# ldh – L-lactate dehydrogenase, Bordetella pertussis

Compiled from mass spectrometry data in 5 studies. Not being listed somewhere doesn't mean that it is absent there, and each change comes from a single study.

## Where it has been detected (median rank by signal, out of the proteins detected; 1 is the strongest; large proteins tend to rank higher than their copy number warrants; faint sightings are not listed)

- cultured cells | no. 120 of 1500 (4 studies, 110 to 180)

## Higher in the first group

- Bordetella pertussis Tohama I cells from batch bioreactor cultures in chemically defined Stainer-Scholte-derived medium; 18 h 45 min vs 12 h of batch culture: 2.3× (n=3)

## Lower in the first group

- Bordetella pertussis Tohama I bacterial cells grown in Stainer-Scholte medium; JN1 rplN 5'-UTR mutant vs wild type: 2.9× (n=3)
- Bordetella pertussis Tohama I cells grown in Stainer-Scholte medium; 50 mM MgSO4 modulating conditions vs non-modulating conditions, in wild type: 1.6× (n=5)